**Mouse cerebral cortex crude synaptosomes at postnatal day 5**

Synaptosomes are pinched-off nerve terminals that reseal during gentle homogenization of brain tissue and can be collected by differential centrifugation. Here they were prepared from the cerebral cortex of wild-type mice at postnatal day 5, when synapse formation is just beginning, with each sample pooling half a cortex from one male and one female. The preparation is a crude synaptosomal pellet, which also carries mitochondria and other membranes.

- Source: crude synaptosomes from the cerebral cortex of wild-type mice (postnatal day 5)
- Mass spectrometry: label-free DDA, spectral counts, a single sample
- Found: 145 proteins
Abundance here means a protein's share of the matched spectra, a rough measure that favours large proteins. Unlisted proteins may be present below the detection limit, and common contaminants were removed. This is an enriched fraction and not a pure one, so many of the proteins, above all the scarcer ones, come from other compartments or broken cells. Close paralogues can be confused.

{"gene": "Tubb5", "abundance (%)": 4.6}
{"gene": "Actg1", "abundance (%)": 3.9}
{"gene": "Tuba1a", "abundance (%)": 3.3}
{"gene": "Cfl1", "abundance (%)": 2.5}
{"gene": "Stmn1", "abundance (%)": 2.2}
{"gene": "Dpysl2", "abundance (%)": 2.2}
{"gene": "Atp5f1a", "abundance (%)": 2}
{"gene": "Dync1h1", "abundance (%)": 2}
{"gene": "Map1b", "abundance (%)": 1.8}
{"gene": "Syn1", "abundance (%)": 1.8}
{"gene": "Map2", "abundance (%)": 1.7}
{"gene": "Hnrnpm", "abundance (%)": 1.4}
{"gene": "Dpysl5", "abundance (%)": 1.4}
{"gene": "Gng2", "abundance (%)": 1.3}
{"gene": "Hsp90aa1", "abundance (%)": 1.3}
{"gene": "Ywhag", "abundance (%)": 1.2}
{"gene": "Slc25a5", "abundance (%)": 1.1}
{"gene": "Rpl29", "abundance (%)": 1.1}
{"gene": "Atp1a3", "abundance (%)": 1.1}
{"gene": "Map4", "abundance (%)": 0.98}
{"gene": "Opcml", "abundance (%)": 0.98}
{"gene": "Eef1a1", "abundance (%)": 0.98}
{"gene": "Atp5po", "abundance (%)": 0.98}
{"gene": "Hspa8", "abundance (%)": 0.91}
{"gene": "Phb2", "abundance (%)": 0.91}
{"gene": "Hspd1", "abundance (%)": 0.84}
{"gene": "Mapt", "abundance (%)": 0.84}
{"gene": "Dpysl4", "abundance (%)": 0.77}
{"gene": "Hk1", "abundance (%)": 0.77}
{"gene": "Ndufa6", "abundance (%)": 0.77}
{"gene": "Syngr3", "abundance (%)": 0.77}
{"gene": "Cct4", "abundance (%)": 0.77}
{"gene": "Sucla2", "abundance (%)": 0.77}
{"gene": "Camk2b", "abundance (%)": 0.77}
{"gene": "Ywhaz", "abundance (%)": 0.63}
{"gene": "Sptbn1", "abundance (%)": 0.63}
{"gene": "Atp6v1b2", "abundance (%)": 0.63}
{"gene": "Vapa", "abundance (%)": 0.63}
{"gene": "Slc25a3", "abundance (%)": 0.63}
{"gene": "Ncam1", "abundance (%)": 0.63}
{"gene": "Ndufs7", "abundance (%)": 0.63}
{"gene": "Gnao1", "abundance (%)": 0.56}
{"gene": "Tpm3-rs7", "abundance (%)": 0.56}
{"gene": "Crmp1", "abundance (%)": 0.56}
{"gene": "Myo5a", "abundance (%)": 0.56}
{"gene": "Aars1", "abundance (%)": 0.56}
{"gene": "Mapre1", "abundance (%)": 0.56}
{"gene": "Glul", "abundance (%)": 0.56}
{"gene": "Cct7", "abundance (%)": 0.56}
{"gene": "Mapk1", "abundance (%)": 0.56}
{"gene": "Tkt", "abundance (%)": 0.56}
{"gene": "Cs", "abundance (%)": 0.56}
{"gene": "Slc25a11", "abundance (%)": 0.56}
{"gene": "Prdx2", "abundance (%)": 0.56}
{"gene": "Basp1", "abundance (%)": 0.56}
{"gene": "Fam136a", "abundance (%)": 0.49}
{"gene": "Stxbp1", "abundance (%)": 0.49}
{"gene": "Dbn1", "abundance (%)": 0.49}
{"gene": "Dhrs1", "abundance (%)": 0.49}
{"gene": "Uba1", "abundance (%)": 0.49}
{"gene": "Gap43", "abundance (%)": 0.49}
{"gene": "Uqcrfs1", "abundance (%)": 0.42}
{"gene": "Rps2", "abundance (%)": 0.42}
{"gene": "Atp5pb", "abundance (%)": 0.42}
{"gene": "Rab1a", "abundance (%)": 0.42}
{"gene": "Pkm", "abundance (%)": 0.42}
{"gene": "Eef2", "abundance (%)": 0.42}
{"gene": "Fasn", "abundance (%)": 0.42}
{"gene": "Phb1", "abundance (%)": 0.42}
{"gene": "Atp2b1", "abundance (%)": 0.42}
{"gene": "Dcx", "abundance (%)": 0.42}
{"gene": "Slc1a2", "abundance (%)": 0.42}
{"gene": "Alg2", "abundance (%)": 0.42}
{"gene": "Alb", "abundance (%)": 0.42}
{"gene": "Sptan1", "abundance (%)": 0.42}
{"gene": "Ptma", "abundance (%)": 0.42}
{"gene": "Pdha1", "abundance (%)": 0.42}
{"gene": "Ctnnd2", "abundance (%)": 0.42}
{"gene": "Cltc", "abundance (%)": 0.42}
{"gene": "Sh3bgrl3", "abundance (%)": 0.35}
{"gene": "Slc25a12", "abundance (%)": 0.35}
{"gene": "Brk1", "abundance (%)": 0.35}
{"gene": "Hspe1", "abundance (%)": 0.35}
{"gene": "Lasp1", "abundance (%)": 0.35}
{"gene": "Rps7", "abundance (%)": 0.35}
{"gene": "Atp6v1e1", "abundance (%)": 0.35}
{"gene": "Got2", "abundance (%)": 0.35}
{"gene": "Hsp90ab1", "abundance (%)": 0.35}
{"gene": "Rpl3", "abundance (%)": 0.35}
{"gene": "Hnrnpk", "abundance (%)": 0.35}
{"gene": "Hspa4", "abundance (%)": 0.35}
{"gene": "Cct3", "abundance (%)": 0.35}
{"gene": "Cct2", "abundance (%)": 0.35}
{"gene": "Atp5f1b", "abundance (%)": 0.35}
{"gene": "Ina", "abundance (%)": 0.35}
{"gene": "Mdh2", "abundance (%)": 0.35}
{"gene": "Aldoa", "abundance (%)": 0.35}
{"gene": "Gpd2", "abundance (%)": 0.35}
{"gene": "Ywhae", "abundance (%)": 0.28}
{"gene": "Stx1b", "abundance (%)": 0.28}
{"gene": "Vamp2", "abundance (%)": 0.28}
{"gene": "Ppp1r1a", "abundance (%)": 0.28}
{"gene": "Dclk1", "abundance (%)": 0.28}
{"gene": "Psma1", "abundance (%)": 0.28}
{"gene": "Vcp", "abundance (%)": 0.28}
{"gene": "Uqcrc2", "abundance (%)": 0.28}
{"gene": "Ank2", "abundance (%)": 0.28}
{"gene": "Dpysl3", "abundance (%)": 0.28}
{"gene": "Ppp3ca", "abundance (%)": 0.28}
{"gene": "Snap91", "abundance (%)": 0.28}
{"gene": "Fscn1", "abundance (%)": 0.28}
{"gene": "Myh10", "abundance (%)": 0.28}
{"gene": "Sh3gl2", "abundance (%)": 0.28}
{"gene": "Ndufs1", "abundance (%)": 0.28}
{"gene": "Aco2", "abundance (%)": 0.28}
{"gene": "Mtco2", "abundance (%)": 0.28}
{"gene": "Rpl34", "abundance (%)": 0.21}
{"gene": "Rab11b", "abundance (%)": 0.21}
{"gene": "Atp5f1e", "abundance (%)": 0.21}
{"gene": "Rab10", "abundance (%)": 0.21}
{"gene": "Idh3a", "abundance (%)": 0.21}
{"gene": "Dlst", "abundance (%)": 0.21}
{"gene": "Ctnnb1", "abundance (%)": 0.21}
{"gene": "Tomm70", "abundance (%)": 0.21}
{"gene": "Srgap2", "abundance (%)": 0.21}
{"gene": "Stip1", "abundance (%)": 0.21}
{"gene": "Camkv", "abundance (%)": 0.21}
{"gene": "Rps6", "abundance (%)": 0.21}
{"gene": "Cox5b", "abundance (%)": 0.21}
{"gene": "Gpm6b", "abundance (%)": 0.21}
{"gene": "Ddah2", "abundance (%)": 0.21}
{"gene": "D1Pas1", "abundance (%)": 0.21}
{"gene": "Rpl7", "abundance (%)": 0.21}
{"gene": "Prkar2a", "abundance (%)": 0.21}
{"gene": "Hba", "abundance (%)": 0.21}
{"gene": "Eef1g", "abundance (%)": 0.21}
{"gene": "Vim", "abundance (%)": 0.21}
{"gene": "Hspa9", "abundance (%)": 0.21}
{"gene": "Dctn1", "abundance (%)": 0.21}
{"gene": "Gnb2", "abundance (%)": 0.21}
{"gene": "Amph", "abundance (%)": 0.21}
{"gene": "Lrp1", "abundance (%)": 0.21}
{"gene": "Septin3", "abundance (%)": 0.21}
{"gene": "Aldh18a1", "abundance (%)": 0.21}
{"gene": "Ndufa7", "abundance (%)": 0.21}

The most frequently detected proteins are cytoskeletal and growth-related: tubulins, cytoplasmic actin, cofilin, stathmin, MAP1B, MAP2 and several collapsin response mediator proteins (DPYSL2, DPYSL4, DPYSL5, CRMP1), which fits young, still-growing neurites. Synapsin-1, synaptogyrin-3 and NCAM1 mark the synaptic and neuronal membrane content, while ATP synthase and respiratory chain subunits reflect the mitochondria that crude synaptosome fractions retain. Values are each protein's share of the sample's spectral counts, not absolute amounts.